Title: Dhx30, ATP-dependent RNA helicase DHX30 in Mus musculus

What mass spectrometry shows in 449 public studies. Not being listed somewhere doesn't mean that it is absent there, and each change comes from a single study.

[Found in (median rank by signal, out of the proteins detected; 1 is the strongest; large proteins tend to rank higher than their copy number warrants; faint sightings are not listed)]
NSC-34 cells [rank 300 of 6300 (1 study)]
B16-F10 cells [rank 370 of 7400 (1 study)]
B16 cells [rank 370 of 5600 (1 study)]
embryo head [rank 500 of 7400 (1 study)]
Hepa 1-6 cells [rank 570 of 7800 (1 study)]
MH22a cells [rank 530 of 6300 (1 study)]
spermatocytes [rank 560 of 7000 (1 study)]
activated CD4+ T cells [rank 500 of 4600 (2 studies, 400 to 600)]
spermatogonia [rank 620 of 5900 (2 studies, 510 to 720)]
LLC cells [rank 620 of 5500 (1 study)]
ML-1 cells [rank 760 of 7000 (1 study)]
neocortex [rank 690 of 5100 (1 study)]
spinal cord neural stem cells [rank 710 of 5400 (1 study)]
CGR8 cells [rank 780 of 6000 (1 study)]
N9 microglia [rank 810 of 6300 (1 study)]
cortical neurons (Mus musculus with West Nile virus) [rank 850 of 4800 (1 study)]
lymph node T cells [rank 1000 of 7000 (1 study)]
E0771 cells [rank 1000 of 6000 (1 study)]
gastruloids [rank 990 of 5000 (1 study)]
activated B cells [rank 1200 of 7800 (2 studies, 1200 to 1300)]
somites [rank 1300 of 7500 (1 study)]
anterior presomitic mesoderm [rank 1300 of 7500 (1 study)]
head [rank 1100 of 5800 (1 study)]
cortical astrocytes [rank 1200 of 6500 (1 study)]
embryo [rank 1200 of 5700 (1 study)]
MIN6 cells [rank 1200 of 5600 (2 studies, 820 to 1500)]
LM3 cells [rank 1200 of 5800 (1 study)]
BV-2 cells [rank 1300 of 6200 (3 studies, 1000 to 4000)]
KP-1 cells [rank 1000 of 3600 (1 study)]
fibroblasts [rank 1400 of 6400 (2 studies, 1300 to 1400)]
spinal cord stem cell cultures [rank 1200 of 4900 (1 study)]
posterior presomitic mesoderm [rank 1500 of 7400 (1 study)]
lung fibroblasts [rank 1500 of 7100 (1 study)]
reticulocytes [rank 940 of 2500 (1 study)]
neuroblastoma tumor [rank 1700 of 8200 (2 studies, 1600 to 1900)]
naive CD4+ T cells [rank 1300 of 4200 (2 studies, 920 to 1600)]
retinal progenitor cells [rank 1400 of 4700 (1 study)]
round spermatids [rank 1600 of 6100 (2 studies, 510 to 2600)]
glomeruli [rank 2000 of 9700 (1 study)]
forebrain excitatory neurons [rank 1400 of 4700 (1 study)]
Th17 cells [rank 1400 of 4600 (2 studies, 600 to 2100)]
Th2 cells [rank 1700 of 7200 (2 studies, 1700 to 1800)]
testis [rank 1600 of 5900 (7 studies, 1300 to 2400)]
embryonic stem cells [rank 1400 of 5000 (25 studies, middle half 1100 to 1900)]
thalamus [rank 2000 of 8800 (1 study)]
colon epithelial cells [rank 1700 of 6800 (3 studies, 1300 to 2200)]
cytotoxic T cells [rank 1700 of 6600 (5 studies, 1600 to 2300)]
cardiac outflow tract [rank 1700 of 6200 (1 study)]
B cells [rank 1800 of 6800 (2 studies, 1100 to 2600)]
Neuro-2a cells [rank 1900 of 6900 (3 studies, 1500 to 2500)]
spleen B cells [rank 1700 of 5900 (2 studies, 1400 to 2100)]
dorsal root ganglion [rank 2000 of 7900 (3 studies, 1100 to 2100)]
blood progenitor cells [rank 2200 of 8300 (1 study)]
γδT17 cells [rank 1900 of 6100 (1 study)]
KPK cells [rank 1500 of 3700 (1 study)]
colon epithelium (Mus musculus with Citrobacter rodentium) [rank 1900 of 6300 (1 study)]
hepatoma cells [rank 2300 of 8600 (1 study)]
C2C12 cells [rank 2000 of 6100 (2 studies, 1900 to 2000)]
muscle satellite cells [rank 1300 of 2700 (1 study)]
cancer-associated fibroblasts [rank 1900 of 5500 (1 study)]
lung tumor [rank 1800 of 5000 (2 studies, 1100 to 2600)]
IMG microglial cells [rank 2300 of 7700 (2 studies, 2200 to 2400)]
intestinal crypts [rank 1600 of 3800 (2 studies, 930 to 2200)]
neural retina [rank 2000 of 6200 (2 studies, 1900 to 2200)]
primary myoblasts [rank 1800 of 5000 (2 studies, 1600 to 2100)]
prefrontal cortex [rank 2000 of 5600 (4 studies, 1300 to 2600)]
pancreas [rank 2200 of 7000 (3 studies, 900 to 2800)]
cardiomyocytes [rank 2000 of 5800 (2 studies, 1600 to 2500)]
CD8+ T cells [rank 2200 of 6700 (12 studies, middle half 1900 to 2700)]
iKras PDAC cells [rank 2000 of 5100 (1 study)]
alveolar type 2 cells [rank 1700 of 3700 (1 study)]
J774A.1 cells [rank 2100 of 5900 (1 study)]
Y1 cells [rank 1600 of 3400 (1 study)]
immortalized macrophages [rank 2000 of 4900 (1 study)]
heart left ventricle [rank 2000 of 5000 (3 studies, 1800 to 2700)]
naive CD8+ T cells [rank 2000 of 4700 (2 studies, 1800 to 2100)]
podocytes [rank 2100 of 5500 (2 studies, 2000 to 2300)]
BMA3.1A7 cells [rank 2200 of 5500 (1 study)]
inhibitory forebrain neurons [rank 1800 of 3800 (1 study)]
bone marrow pro/pre-B cells [rank 1900 of 4200 (1 study)]
cortical neurons [rank 2100 of 5500 (7 studies, 780 to 3400)]
lung tumor-derived cells [rank 1300 of 2000 (1 study)]
pancreatic cancer cells [rank 2500 of 7100 (1 study)]
Ba/F3 cells [rank 2100 of 5300 (2 studies, 2000 to 2300)]
skin fibroblasts [rank 2100 of 5400 (1 study)]
MutuDC cells [rank 2400 of 6400 (1 study)]
Hoxb8 progenitor cells [rank 2000 of 4800 (1 study)]
preCFU-E bone marrow progenitors [rank 2000 of 4400 (1 study)]
AML cells [rank 2200 of 5600 (1 study)]
thymus [rank 2600 of 7800 (3 studies, 2300 to 3200)]
pancreatic islets [rank 2500 of 7200 (4 studies, 1800 to 3400)]
hepatocytes [rank 2500 of 7100 (2 studies, 1300 to 3700)]
embryonic cerebral cortex [rank 2400 of 6200 (2 studies, 2300 to 2400)]
tail tendon [rank 1500 of 2300 (1 study)]
hippocampal neurons [rank 2600 of 7300 (2 studies, 2200 to 2900)]
tenocytes [rank 2400 of 6200 (1 study)]
induced regulatory T cells [rank 1900 of 3800 (1 study)]
pre-B cells [rank 1700 of 3100 (1 study)]
ovary [rank 2500 of 6900 (2 studies, 1400 to 3600)]
primary neurons [rank 2900 of 9200 (1 study)]
mini-oocytes [rank 2400 of 6000 (1 study)]
T-cell blasts [rank 2000 of 4100 (1 study)]
bEnd.3 cells [rank 2300 of 5300 (2 studies, 1700 to 2800)]
immortalized bone marrow-derived macrophages [rank 2000 of 4300 (4 studies, 1900 to 2100)]
embryonic fibroblasts [rank 2500 of 6400 (21 studies, middle half 1700 to 2700)]
brain [rank 2400 of 6000 (28 studies, middle half 1900 to 2600)]
RAW264.7 cells [rank 2300 of 5300 (3 studies, 2000 to 2400)]
AML12 cells [rank 2400 of 5800 (2 studies, 1900 to 2900)]
Pfa1 cells [rank 2000 of 4100 (1 study)]
CLU177 cells [rank 2100 of 4100 (1 study)]
preosteoclasts [rank 2400 of 5600 (1 study)]
NIH-3T3 cells [rank 2300 of 5300 (6 studies, 2100 to 3000)]
adipose tissue [rank 2600 of 6500 (1 study)]
T cells [rank 2600 of 6100 (3 studies, 1800 to 2700)]
cerebral cortex [rank 2700 of 6600 (9 studies, middle half 1600 to 3400)]
granulosa cells [rank 1800 of 3200 (1 study)]
soleus muscle [rank 2300 of 4700 (2 studies, 1000 to 3500)]
kidney tubules [rank 2600 of 6100 (2 studies, 2200 to 2900)]
pluripotent stem cells [rank 2800 of 7000 (1 study)]
neural stem cells [rank 2100 of 4000 (3 studies, 1600 to 2100)]
kidney glomerulus [rank 3100 of 8800 (1 study)]
hippocampal CA pyramidal cell layer [rank 2000 of 3800 (1 study)]
bone marrow inflammatory monocytes [rank 2700 of 6700 (1 study)]
lung adenocarcinoma cells [rank 2500 of 5500 (1 study)]
preMegE bone marrow progenitors [rank 2200 of 4200 (1 study)]
liver [rank 2600 of 5800 (42 studies, middle half 2300 to 3400)]
brain endothelial cells [rank 2600 of 5800 (2 studies, 2300 to 3000)]
GT1-7 cells [rank 2200 of 4200 (1 study)]
NCU10K cells [rank 2100 of 3600 (1 study)]
liver endothelial cells [rank 2200 of 4100 (1 study)]
ileum [rank 2700 of 6100 (1 study)]
glomerulus [rank 2500 of 5100 (4 studies, 2100 to 4000)]
intestinal organoids [rank 2600 of 5300 (2 studies, 2500 to 2600)]
proximal colon [rank 2700 of 5900 (1 study)]
activated splenocytes [rank 2500 of 5000 (1 study)]
MEF cells [rank 2600 of 5100 (1 study)]
cortico-hippocampal neurons [rank 2300 of 4000 (1 study)]
distal colon [rank 2800 of 6000 (1 study)]
spleen [rank 3100 of 7500 (9 studies, middle half 2800 to 4100)]
diaphragm [rank 2800 of 6100 (1 study)]
spinal cord macrophages [rank 3300 of 8400 (1 study)]
quadriceps muscle [rank 2500 of 4700 (2 studies, 2300 to 2700)]
cultured hippocampal neurons [rank 2400 of 4400 (1 study)]
kidney [rank 2800 of 5800 (15 studies, middle half 2300 to 3400)]
dentate gyrus granule cell layer [rank 2300 of 3700 (1 study)]
heart [rank 2500 of 4500 (11 studies, middle half 1900 to 2600)]
CD4+ T cells [rank 3200 of 7100 (6 studies, 1600 to 3400)]
forebrain [rank 3300 of 7600 (1 study)]
mesangial cells [rank 2200 of 3500 (1 study)]
retina [rank 2600 of 4800 (7 studies, 910 to 3300)]
lung [rank 3100 of 6800 (10 studies, middle half 2600 to 3700)]
skeletal muscle [rank 3100 of 6500 (3 studies, 2200 to 4200)]
colon [rank 3400 of 8200 (4 studies, 2100 to 4000)]
forepaw [rank 2200 of 3500 (1 study)]
bone marrow-derived macrophages [rank 3100 of 6300 (6 studies, 1600 to 3900)]
hippocampus [rank 2800 of 5300 (22 studies, middle half 2200 to 3300)]
muscle stem cells [rank 3000 of 5900 (2 studies, 2800 to 3100)]
bone marrow [rank 3400 of 7600 (2 studies, 3100 to 3700)]
bone marrow monocytes [rank 2500 of 4100 (1 study)]
submandibular gland [rank 2400 of 3600 (1 study)]
small cell lung cancer cells [rank 3000 of 5700 (1 study)]
mIMCD-3 cells [rank 2800 of 5100 (2 studies, 1800 to 3800)]
pancreatic epithelial cells [rank 2900 of 5400 (1 study)]
paw skin [rank 3300 of 6900 (2 studies, 2600 to 3900)]
right ventricle [rank 2800 of 4900 (3 studies, 2700 to 3100)]
small intestine epithelium [rank 2800 of 4900 (1 study)]
mast cells [rank 3300 of 6600 (1 study)]
cerebellum [rank 3100 of 6000 (7 studies, 1400 to 3500)]
sperm [rank 2600 of 4200 (1 study)]
midbrain [rank 2900 of 5100 (1 study)]
dentate gyrus [rank 2500 of 3800 (2 studies, 1900 to 3100)]
hematopoietic progenitor cells [rank 3300 of 6600 (1 study)]
right atrium [rank 3000 of 5500 (2 studies, 3000 to 3100)]
left atrium [rank 3000 of 5300 (2 studies, 2900 to 3100)]
left ventricle [rank 2900 of 4900 (4 studies, 2500 to 3400)]
lineage-negative bone marrow cells [rank 2600 of 4000 (1 study)]
striatum [rank 3300 of 6500 (5 studies, 1500 to 4500)]
brown adipose tissue [rank 2800 of 4700 (7 studies, 950 to 3500)]
cortical cultures (Mus musculus with Human alphaherpesvirus 1) [rank 2700 of 4100 (1 study)]
pericytes [rank 3000 of 5000 (1 study)]
liver sinusoidal endothelial cells [rank 3400 of 6500 (1 study)]
back skin [rank 2500 of 3600 (1 study)]
stomach [rank 3700 of 7700 (3 studies, 3400 to 4400)]
nucleus pulposus [rank 2800 of 4300 (1 study)]
glomerular endothelial cells [rank 2700 of 4000 (1 study)]
peritoneal exudate cells [rank 3000 of 4700 (1 study)]
cortical cultures [rank 2900 of 4200 (1 study)]
full-grown oocytes [rank 2900 of 4200 (1 study)]
blood myeloid cells [rank 3600 of 6000 (1 study)]
gonadal white adipocytes [rank 4100 of 7600 (1 study)]
subcutaneous adipose tissue [rank 4400 of 8700 (1 study)]
hypothalamus [rank 4000 of 7100 (3 studies, 3300 to 4100)]
thoracic aorta [rank 4300 of 7900 (1 study)]
colon (Mus musculus with Citrobacter rodentium) [rank 3300 of 4700 (1 study)]
cultured microglia [rank 4100 of 7000 (1 study)]
small intestine [rank 4100 of 6900 (1 study)]
sciatic nerve [rank 4200 of 7100 (2 studies, 3700 to 4700)]
splenic red pulp macrophages [rank 4000 of 6400 (1 study)]
intestinal epithelial cells [rank 4400 of 7300 (1 study)]
visceral adipose tissue [rank 4900 of 8700 (1 study)]
intestine [rank 4800 of 7600 (3 studies, 2700 to 4900)]
microglia [rank 5100 of 8500 (2 studies, 3400 to 6700)]
peritoneal macrophages [rank 4800 of 6800 (1 study)]
large intestine [rank 4900 of 7300 (1 study)]

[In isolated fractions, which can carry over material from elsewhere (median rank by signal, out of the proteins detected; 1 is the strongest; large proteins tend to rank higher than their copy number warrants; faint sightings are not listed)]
brain endothelial cells, extracellular vesicles [rank 170 of 4900 (1 study)]
neocortex, polysomes [rank 130 of 2000 (1 study)]
testis, 80S ribosomes [rank 180 of 1400 (1 study)]
mesothelial cells, membranes [rank 460 of 6000 (1 study)]
neocortex, 80S ribosomes [rank 300 of 2200 (1 study)]
macrophages, ribosomes [rank 330 of 1400 (1 study)]
heart left ventricle, soluble fraction [rank 720 of 5500 (1 study)]
embryonic stem cells, mitotic chromosomes [rank 550 of 3100 (1 study)]
brain, pericentric heterochromatin [rank 560 of 2800 (1 study)]
brown adipose tissue, mitochondria [rank 760 of 4300 (1 study)]
pachytene/diplotene/diakinesis spermatocytes, chromatin [rank 550 of 2000 (1 study)]
T-cell blasts, T-cell immunological synaptosomes [rank 710 of 3300 (1 study)]
T-cell blasts, exosomes [rank 700 of 3100 (1 study)]
spinal cord, insoluble fraction [rank 780 of 3800 (1 study)]
forebrain excitatory neurons, nucleus [rank 600 of 2100 (1 study)]
iKras PDAC cells, RNA-bound proteins (OOPS interface) [rank 600 of 2200 (1 study)]
pancreas, soluble fraction [rank 850 of 4000 (1 study)]
stem cells, chromatin [rank 1000 of 4600 (1 study)]
embryonic stem cells, chromatin [rank 1200 of 6100 (2 studies, 710 to 1600)]
heart, mitochondria [rank 830 of 3000 (1 study)]
brain, membranes [rank 1000 of 4300 (2 studies, 660 to 1400)]
cerebral cortex, synaptoneurosomes [rank 1600 of 8600 (1 study)]
pluripotent stem cells, chromatin [rank 1300 of 5600 (1 study)]
C2C12 cells, nucleus [rank 1500 of 5800 (1 study)]
embryonic stem cells, nucleus [rank 1700 of 6700 (1 study)]
bone marrow, cytoplasm [rank 1900 of 7300 (1 study)]
C2C12 cells, cytoplasm [rank 2000 of 6900 (1 study)]
small intestinal epithelial cells, membranes [rank 1900 of 6400 (1 study)]
cerebral cortex, cytosol [rank 2300 of 8200 (1 study)]
bone marrow, membranes [rank 2300 of 8500 (1 study)]

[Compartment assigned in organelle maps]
mitochondrion [E14TG2a cells, RAW264.7 cells]

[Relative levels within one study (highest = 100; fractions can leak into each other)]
blastocyst 100, morula 67, 8-cell embryo 61, late 1-cell embryo 46, down to late 2-cell embryo 28
BV-2 cells 100, cultured microglia 67, microglia 28
dorsal root ganglion 100, dorsal spinal cord 53, paw skin 35, sciatic nerve 17
fractions of 4T1 cells: blebbisomes 100, motile vesicles 70, 2800 g pellet 33, large extracellular vesicles 23, down to small extracellular vesicles 19

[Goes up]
mouse oocytes and preimplantation embryos; 8-cell embryo vs 4-cell embryo: 1.8x (n=3)
primary B cells from mouse lymph nodes, activated in culture; LPS + IL-4 stimulation vs naive: 2.7x (n=3)
primary B cells from mouse lymph nodes; activated vs naive: 1.8x (n=3)
CD19+ B cells sorted from lymph nodes of adult C57BL/6 mice; LPS and IL-4 (24 h) vs naive: 1.9x (n=3)
B cells purified from lymph nodes of adult C57BL/6 mice; anti-CD40 + IL-4 (40 h) vs naive: 2.6x (n=3)
B cells purified from lymph nodes of adult C57BL/6 mice; anti-IgM + anti-CD40 (40 h) vs naive: 2.3x (n=3)
B cells purified from lymph nodes of adult C57BL/6 mice; anti-IgM + anti-CD40 + IL-4 (40 h) vs naive: 1.6x (n=3)
flow-sorted bone marrow neutrophils of adult mice; Candida albicans infection (5 days) vs PBS injection: 2.9x (n=3)
primary CD4+ T cells from mice transduced with an empty vector; CD3/CD28 activation for 48 h vs non-stimulated, empty vector: 1.6x (n=4)
CD8+ T cells from wild-type mice; CD3/CD28 stimulation for 48 h vs not stimulated, Foxk1 knockout: 1.6x (n=4)
EpCAM+ colonic epithelial cells sorted from distal colon of C57BL/6 mice; wild-type C. rodentium-attached cells (6 dpi) vs uninfected: 1.3x (n=3)
EpCAM+ colonic epithelial cells sorted from distal colon of C57BL/6 mice; CRM12 C. rodentium-attached cells (6 dpi) vs uninfected: 1.3x (n=3)
mouse embryonic fibroblasts and early iPSC colonies during reprogramming with Yamanaka factors; day 3 vs day 0 of reprogramming, CYLD-deficient: 1.6x (n=3)
immortalized mouse macrophages (wild type); LPS (6 h) vs untreated: 1.6x (n=3)
immortalized mouse macrophages (wild type); LPS (24 h) vs untreated: 1.8x (n=3)
immortalized mouse macrophages with CRISPR MARCKS knockout; LPS (6 h) vs untreated, in MARCKS knockout cells: 1.7x (n=3)
immortalized mouse macrophages with CRISPR MARCKS knockout; LPS (24 h) vs untreated, in MARCKS knockout cells: 1.7x (n=3)
liver of mice; liver-specific Lonp1 knockout vs wild type: 1.5x (n=3)
oocyte-like cells (mini-oocytes) induced in culture from mouse embryonic stem cells vs fully grown oocytes collected from ovaries of mice; 4F mini-oocytes (day 21) vs in vivo fully grown oocytes: 2.5x (n=3)
oocyte-like cells (mini-oocytes) induced in culture from mouse embryonic stem cells vs fully grown oocytes collected from ovaries of mice; 8F mini-oocytes (day 21) vs in vivo fully grown oocytes: 1.8x (n=3)
naive CD4+ T cells purified from spleens of mice; 24 h activation with anti-CD3/CD28 vs resting, young mice: 2.7x (n=3)
mouse NIH-3T3 fibroblasts; valinomycin with oleic acid vs valinomycin alone: quantified only in Valinomycin + oleic acid (n=3)
primary hepatocytes isolated from liver of adult male C57BL/6NTac mice and 2D-cultured vs liver of adult male C57BL/6NTac mice; 24 h 2D culture of primary hepatocytes vs whole liver: 3.7x (n=8)
tibialis anterior skeletal muscle of adult mice; p300/CBP double knockout (day 5) vs wild type: 1.3x (n=3)

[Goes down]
neutrophils differentiated from mouse Hoxb8 cells for 4 days vs mouse Hoxb8 cell-derived progenitors, before differentiation; day 4 neutrophils vs day 0 progenitors, control cells: 2.8x (n=3)
ultrapure mitochondria isolated from liver of adult male C57BL/6N mice on a chow diet; IMT vs vehicle, both on a chow diet: 1.7x (n=3)
oocytes isolated from mouse ovaries; postnatal day 5 vs day 2: 2.1x (n=6)
oocytes isolated from mouse ovaries; postnatal day 15 vs day 10: 1.8x (n=6)

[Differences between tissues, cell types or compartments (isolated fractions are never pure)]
extracellular vesicles from mouse 4T1 breast cancer cells; MoVes vs small EVs: 4.1x higher (n=3)
extracellular vesicles from mouse 4T1 breast cancer cells; MoVes vs large EVs: 2.6x higher (n=3)
Mus musculus; dorsal spinal cord vs dorsal root ganglia: 1.8x lower (n=6)
Mus musculus nuclear extract; kidney vs liver, ZT4: 1.6x lower (n=3)
Mus musculus nuclear extract; lung vs liver, ZT7: 1.6x lower (n=3)
Mus musculus; outer nuclear layer vs photoreceptor segments, in control mice: 4.4x lower (n=6)
Mus musculus T-cell blasts; TIS vs parental cell lysate: 8.5x higher (n=3)
Mus musculus T-cell blasts; exosomes vs parental cell lysate: 11x higher (n=3)
Mus musculus T-cell blasts; TIS vs parental cell lysate: 4.5x higher (n=3)
Mus musculus T-cell blasts; exosomes vs parental cell lysate: 14x higher (n=3)

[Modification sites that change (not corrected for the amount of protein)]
T253 phosphorylation (Q99PU8): cultured hippocampal neurons from mouse embryos (DIV21); high KCl (56 mM, 5 min) vs low KCl (5.6 mM, 5 min): 1.4x higher (n=4)
T253 phosphorylation (Q99PU8): quiescent primary lung fibroblasts from mice, grown to confluence in culture; 32 °C vs 37 °C, both in 350 mOsm/l medium: 1.4x higher (n=2)